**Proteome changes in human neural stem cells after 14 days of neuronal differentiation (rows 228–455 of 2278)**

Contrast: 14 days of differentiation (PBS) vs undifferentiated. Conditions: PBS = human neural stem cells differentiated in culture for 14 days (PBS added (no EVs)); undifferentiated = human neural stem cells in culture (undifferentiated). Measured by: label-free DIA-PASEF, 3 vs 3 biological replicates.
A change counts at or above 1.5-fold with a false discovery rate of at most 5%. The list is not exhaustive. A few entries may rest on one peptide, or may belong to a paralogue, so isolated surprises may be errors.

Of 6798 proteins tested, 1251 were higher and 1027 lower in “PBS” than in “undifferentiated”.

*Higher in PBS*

| gene | accession | fold | consistent replicates | q |
| --- | --- | --- | --- | --- |
| GNG2 | P59768 | 5.5-fold | 3/3 | 1e-07 |
| SEPTIN5 | Q99719 | 5.5-fold | 3/3 | 6e-08 |
| STMN2 | Q93045 | 5.4-fold | 3/3 | 1e-07 |
| C1QL4 | Q86Z23 | 5.3-fold | 3/3 | 9e-05 |
| CPE | P16870 | 5.3-fold | 3/3 | 9e-07 |
| PLPPR3 | Q6T4P5 | 5.2-fold | 3/3 | 0.0006 |
| MYT1 | Q01538 | 5.1-fold | 3/3 | 7e-05 |
| TACR1 | P25103 | 5.1-fold | 3/3 | 4e-05 |
| ATP8A1 | Q9Y2Q0 | 5.1-fold | 3/3 | 0.0001 |
| MPP2 | Q14168 | 5.1-fold | 3/3 | 2e-07 |
| CADPS | Q9ULU8 | 4.9-fold | 3/3 | 1e-07 |
| GFRA1 | P56159 | 4.9-fold | 3/3 | 3e-06 |
| RTN1 | Q16799 | 4.8-fold | 3/3 | 7e-08 |
| GNAQ | P50148 | 4.7-fold | 3/3 | 5e-08 |
| RUFY3 | Q7L099 | 4.7-fold | 3/3 | 3e-08 |
| POU2F2 | P09086 | 4.7-fold | 3/3 | 0.002 |
| EPB41L3 | Q9Y2J2 | 4.6-fold | 3/3 | 2e-06 |
| AKR1C3 | P42330 | 4.6-fold | 3/3 | 6e-06 |
| PCDH7 | O60245 | 4.6-fold | 3/3 | 0.0003 |
| AKR1C2 | P52895 | 4.5-fold | 3/3 | 6e-06 |
| ADD2 | P35612 | 4.5-fold | 3/3 | 3e-08 |
| CEND1 | Q8N111 | 4.5-fold | 3/3 | 2e-06 |
| CDH13 | P55290 | 4.5-fold | 3/3 | 2e-05 |
| EFNB3 | Q15768 | 4.4-fold | 3/3 | 2e-06 |
| EPHB1 | P54762 | 4.4-fold | 3/3 | 4e-06 |
| NLGN1 | Q8N2Q7 | 4.4-fold | 3/3 | 0.0002 |
| TMEFF1 | Q8IYR6 | 4.4-fold | 3/3 | 5e-05 |
| CLIP3 | Q96DZ5 | 4.3-fold | 3/3 | 4e-05 |
| NOVA1 | P51513 | 4.3-fold | 3/3 | 7e-08 |
| CKMT1A | P12532 | 4.3-fold | 3/3 | 2e-05 |
| MRAS | O14807 | 4.3-fold | 3/3 | 1e-05 |
| NLGN2 | Q8NFZ4 | 4.2-fold | 3/3 | 3e-07 |
| LRRC4B | Q9NT99 | 4.2-fold | 3/3 | 8e-08 |
| ANK2 | Q01484 | 4.2-fold | 3/3 | 5e-08 |
| SYNGR1 | O43759 | 4.2-fold | 3/3 | 4e-05 |
| ATAT1 | Q5SQI0 | 4.1-fold | 3/3 | 6e-07 |
| MYO5A | Q9Y4I1 | 4.1-fold | 3/3 | 1e-06 |
| ELAVL3 | Q14576 | 4.1-fold | 3/3 | 5e-06 |
| DNM1 | Q05193 | 4-fold | 3/3 | 0.0003 |
| LHX5 | Q9H2C1 | 4-fold | 3/3 | 0.0002 |
| FARP1 | Q9Y4F1 | 4-fold | 3/3 | 5e-05 |
| CTNND2 | Q9UQB3 | 4-fold | 3/3 | 9e-07 |
| MAPRE2 | Q15555 | 4-fold | 3/3 | 3e-06 |
| DLG4 | P78352 | 3.9-fold | 3/3 | 0.005 |
| BRSK1 | Q8TDC3 | 3.9-fold | 3/3 | 0.0001 |
| OLFM1 | Q99784 | 3.9-fold | 3/3 | 0.0003 |
| RTN4RL2 | Q86UN3 | 3.9-fold | 3/3 | 2e-05 |
| KIF5C | O60282 | 3.9-fold | 3/3 | 8e-08 |
| GNB1 | P62873 | 3.9-fold | 3/3 | 1e-06 |
| JTB | O76095 | 3.9-fold | 3/3 | 0.0001 |
| CAMKV | Q8NCB2 | 3.9-fold | 3/3 | 1e-07 |
| ENO2 | P09104 | 3.9-fold | 3/3 | 7e-07 |
| FAM131B | Q86XD5 | 3.9-fold | 3/3 | 0.004 |
| SRC | P12931 | 3.9-fold | 3/3 | 2e-07 |
| FGFBP3 | Q8TAT2 | 3.9-fold | 3/3 | 0.0002 |
| FSD1L | Q9BXM9 | 3.8-fold | 3/3 | 2e-06 |
| ELAPOR2 | A8MWY0 | 3.8-fold | 3/3 | 5e-05 |
| ROBO2 | Q9HCK4 | 3.8-fold | 3/3 | 6e-07 |
| EPB41L1 | Q9H4G0 | 3.8-fold | 3/3 | 3e-05 |
| LMO3 | Q8TAP4 | 3.8-fold | 3/3 | 7e-05 |
| TPPP | O94811 | 3.8-fold | 3/3 | 3e-06 |
| ARHGAP39 | Q9C0H5 | 3.8-fold | 3/3 | 0.04 |
| EPHB2 | P29323 | 3.8-fold | 3/3 | 2e-06 |
| MAGI3 | Q5TCQ9 | 3.7-fold | 2/2 | 0.009 |
| MCOLN1 | Q9GZU1 | 3.7-fold | 3/3 | 0.0002 |
| PRKAR2B | P31323 | 3.7-fold | 3/3 | 2e-06 |
| GPM6B | Q13491 | 3.7-fold | 3/3 | 1e-05 |
| ELAVL2 | Q12926 | 3.7-fold | 3/3 | 2e-06 |
| PCDH17 | O14917 | 3.7-fold | 3/3 | 7e-06 |
| LIN7A | O14910 | 3.7-fold | 3/3 | 1e-07 |
| ATP2B1 | P20020 | 3.7-fold | 3/3 | 2e-07 |
| MAP6 | Q96JE9 | 3.7-fold | 3/3 | 6e-07 |

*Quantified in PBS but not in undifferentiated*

| symbol | accession | replicates detected |
| --- | --- | --- |
| SELENOW | P63302 | 3/3 |
| FBXL16 | Q8N461 | 3/3 |
| SOBP | A7XYQ1 | 3/3 |
| NDEL1 | Q9GZM8 | 3/3 |
| CNTN5 | O94779 | 3/3 |
| GABARAPL1 | Q9H0R8 | 3/3 |
| ATP1A2 | P50993 | 3/3 |
| TRIM67 | Q6ZTA4 | 3/3 |
| PSD2 | Q9BQI7 | 3/3 |
| RIMBP2 | O15034 | 3/3 |
| DACT3 | Q96B18 | 3/3 |
| PDE4D | Q08499 | 3/3 |
| ADGRL1 | O94910 | 3/3 |
| BTBD8 | Q5XKL5 | 3/3 |
| MDGA2 | Q7Z553 | 3/3 |
| FBXL15 | Q9H469 | 3/3 |
| ELAC1 | Q9H777 | 3/3 |
| GUCY1A1 | Q02108 | 3/3 |
| SLC6A1 | P30531 | 3/3 |
| SPIN3 | Q5JUX0 | 3/3 |
| NRXN3 | Q9Y4C0 | 3/3 |
| MTRR | Q9UBK8 | 3/3 |
| DMTN | Q08495 | 3/3 |
| PCDH10 | Q9P2E7 | 3/3 |
| PRPF40B | Q6NWY9 | 3/3 |
| SLC32A1 | Q9H598 | 3/3 |
| SV2C | Q496J9 | 3/3 |
| TMEM260 | Q9NX78 | 3/3 |
| ADAP1 | O75689 | 3/3 |
| MROH1 | Q8NDA8 | 3/3 |
| NELL1 | Q92832 | 3/3 |
| ADGRB3 | O60242 | 3/3 |
| MYORG | Q6NSJ0 | 3/3 |
| SOX9 | P48436 | 3/3 |
| CHN2 | P52757 | 3/3 |
| TMEM178B | H3BS89 | 3/3 |
| CAMK2B | Q13554 | 3/3 |
| CNR1 | P21554 | 3/3 |
| DOC2A | Q14183 | 3/3 |
| PPP2R2B | Q00005 | 3/3 |
| ARRDC1 | Q8N5I2 | 3/3 |
| GRM5 | P41594 | 3/3 |
| BCL11A | Q9H165 | 3/3 |
| ASTN2 | O75129 | 3/3 |
| PCLO | Q9Y6V0 | 3/3 |
| CYLD | Q9NQC7 | 3/3 |
| TMEM121B | Q9BXQ6 | 3/3 |
| FAAH | O00519 | 3/3 |
| TBC1D16 | Q8TBP0 | 3/3 |
| ATP13A2 | Q9NQ11 | 3/3 |
| LRFN4 | Q6PJG9 | 3/3 |
| BCAN | Q96GW7 | 3/3 |
| PLXNC1 | O60486 | 3/3 |
| FRY | Q5TBA9 | 3/3 |
| RPH3A | Q9Y2J0 | 3/3 |
| SNPH | O15079 | 3/3 |
| ATP8A2 | Q9NTI2 | 3/3 |
| SNX13 | Q9Y5W8 | 3/3 |
| ASIC2 | Q16515 | 3/3 |
| SLC4A2 | P04920 | 3/3 |
| PARD3B | Q8TEW8 | 3/3 |
| SMUG1 | Q53HV7 | 3/3 |
| NUMB | P49757 | 3/3 |
| USP54 | Q70EL1 | 3/3 |
| CENPC | Q03188 | 3/3 |
| MAB21L1 | Q13394 | 3/3 |
| C1orf174 | Q8IYL3 | 3/3 |
| CRIM1 | Q9NZV1 | 3/3 |
| AGAP2 | Q99490 | 3/3 |
| ARL6 | Q9H0F7 | 3/3 |
| SENP8 | Q96LD8 | 3/3 |
| NSG2 | Q9Y328 | 3/3 |

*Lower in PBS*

| symbol | accession | fold | consistent replicates | q |
| --- | --- | --- | --- | --- |
| TIMM8B | Q9Y5J9 | 3.4-fold | 3/3 | 3e-05 |
| ANXA2 | P07355 | 3.4-fold | 3/3 | 2e-06 |
| COL5A2 | P05997 | 3.4-fold | 3/3 | 3e-06 |
| MTHFD1L | Q6UB35 | 3.3-fold | 3/3 | 1e-07 |
| H1-4/H1-3/H1-2 | P10412 | 3.3-fold | 3/3 | 0.003 |
| RSL1D1 | O76021 | 3.3-fold | 3/3 | 7e-07 |
| IFITM3 | Q01628 | 3.3-fold | 3/3 | 0.0001 |
| CCNB2 | O95067 | 3.3-fold | 2/2 | 0.003 |
| FNDC3B | Q53EP0 | 3.3-fold | 3/3 | 7e-05 |
| POLR1H | Q9P1U0 | 3.2-fold | 3/3 | 0.0004 |
| CERS2 | Q96G23 | 3.2-fold | 3/3 | 5e-06 |
| PALM2AKAP2 | Q9Y2D5 | 3.2-fold | 3/3 | 3e-06 |
| CKS1B | P61024 | 3.2-fold | 3/3 | 1e-06 |
| DDX18 | Q9NVP1 | 3.2-fold | 3/3 | 3e-07 |
| KIF14 | Q15058 | 3.2-fold | 2/2 | 0.007 |
| MYL6 | P60660 | 3.1-fold | 3/3 | 2e-07 |
| COL12A1 | Q99715 | 3.1-fold | 2/2 | 0.001 |
| RPS7 | P62081 | 3.1-fold | 3/3 | 0.0001 |
| HSPB1 | P04792 | 3.1-fold | 3/3 | 1e-06 |
| ACTN1 | P12814 | 3.1-fold | 3/3 | 3e-07 |
| P3H2 | Q8IVL5 | 3.1-fold | 3/3 | 0.0005 |
| RBPMS2 | Q6ZRY4 | 3.1-fold | 2/2 | 2e-05 |
| MED11 | Q9P086 | 3.1-fold | 2/2 | 0.02 |
| RPS19BP1 | Q86WX3 | 3.1-fold | 3/3 | 7e-06 |
| TMBIM6 | P55061 | 3.1-fold | 3/3 | 1e-05 |
| CLIC1 | O00299 | 3.1-fold | 3/3 | 2e-07 |
| YBX3 | P16989 | 3.1-fold | 3/3 | 2e-05 |
| ITGA5 | P08648 | 3-fold | 3/3 | 2e-07 |
| SALL4 | Q9UJQ4 | 3-fold | 3/3 | 3e-05 |
| EZR | P15311 | 3-fold | 3/3 | 2e-07 |
| RPL27 | P61353 | 3-fold | 3/3 | 1e-05 |
| DSCC1 | Q9BVC3 | 3-fold | 2/2 | 0.0003 |
| ING5 | Q8WYH8 | 3-fold | 2/2 | 0.02 |
| MYL9 | P24844 | 3-fold | 3/3 | 1e-06 |
| P3H1 | Q32P28 | 3-fold | 3/3 | 5e-07 |
| TLN1 | Q9Y490 | 3-fold | 3/3 | 1e-07 |
| RPLP1 | P05386 | 2.9-fold | 3/3 | 5e-06 |
| LAMC1 | P11047 | 2.9-fold | 3/3 | 2e-06 |
| CYP51A1 | Q16850 | 2.9-fold | 3/3 | 9e-07 |
| TRIM56 | Q9BRZ2 | 2.9-fold | 2/2 | 0.005 |
| GPX8 | Q8TED1 | 2.9-fold | 3/3 | 1e-06 |
| EHD4 | Q9H223 | 2.9-fold | 3/3 | 3e-06 |
| TK1 | P04183 | 2.9-fold | 3/3 | 2e-05 |
| WLS | Q5T9L3 | 2.9-fold | 3/3 | 3e-05 |
| CNN2 | Q99439 | 2.9-fold | 3/3 | 2e-06 |
| FLNA | P21333 | 2.9-fold | 3/3 | 2e-07 |
| EBNA1BP2 | Q99848 | 2.9-fold | 3/3 | 3e-05 |
| UBE2G2 | P60604 | 2.9-fold | 3/3 | 0.0008 |
| RRM2 | P31350 | 2.9-fold | 3/3 | 1e-06 |
| GJA1 | P17302 | 2.9-fold | 3/3 | 0.0003 |
| ASPHD2 | Q6ICH7 | 2.8-fold | 2/2 | 0.0007 |
| SPATS2L | Q9NUQ6 | 2.8-fold | 3/3 | 5e-06 |
| NOP16 | Q9Y3C1 | 2.8-fold | 2/2 | 0.006 |
| ANXA3 | P12429 | 2.8-fold | 3/3 | 9e-06 |
| HMGCR | P04035 | 2.8-fold | 3/3 | 2e-06 |
| CDO1 | Q16878 | 2.8-fold | 3/3 | 0.0002 |
| GPATCH4 | Q5T3I0 | 2.8-fold | 2/2 | 0.0003 |
| PDSS2 | Q86YH6 | 2.8-fold | 2/2 | 0.02 |
| ITGB5 | P18084 | 2.8-fold | 3/3 | 1e-06 |
| METTL2B | Q6P1Q9 | 2.8-fold | 3/3 | 0.04 |
| LYAR | Q9NX58 | 2.7-fold | 3/3 | 2e-06 |
| HMGCS1 | Q01581 | 2.7-fold | 3/3 | 3e-07 |
| PLOD1 | Q02809 | 2.7-fold | 3/3 | 2e-06 |
| IMP4 | Q96G21 | 2.7-fold | 3/3 | 4e-06 |
| ARK2N | Q96B23 | 2.7-fold | 3/3 | 0.008 |
| STARD4 | Q96DR4 | 2.7-fold | 2/2 | 0.005 |
| SOAT1 | P35610 | 2.7-fold | 3/3 | 0.001 |
| PTAR1 | Q7Z6K3 | 2.7-fold | 2/2 | 0.0003 |
| BAG3 | O95817 | 2.7-fold | 3/3 | 2e-06 |
| LPL | P06858 | 2.7-fold | 2/2 | 0.003 |
| NOP2 | P46087 | 2.7-fold | 3/3 | 1e-06 |
| URM1 | Q9BTM9 | 2.7-fold | 3/3 | 2e-05 |
| ECE1 | P42892 | 2.7-fold | 3/3 | 2e-05 |

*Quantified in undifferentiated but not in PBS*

| gene name | accession | replicates detected |
| --- | --- | --- |
| JARID2 | Q92833 | 3/3 |
| FAM114A1 | Q8IWE2 | 3/3 |
| ATAD3B | Q5T9A4 | 3/3 |
| SLC7A11 | Q9UPY5 | 3/3 |
| CIB1 | Q99828 | 3/3 |
| FANCA | O15360 | 3/3 |
| CENPK | Q9BS16 | 3/3 |
| CHST12 | Q9NRB3 | 3/3 |
| EOGT | Q5NDL2 | 3/3 |
| SMIM11 | P58511 | 3/3 |
| TMEM87B | Q96K49 | 3/3 |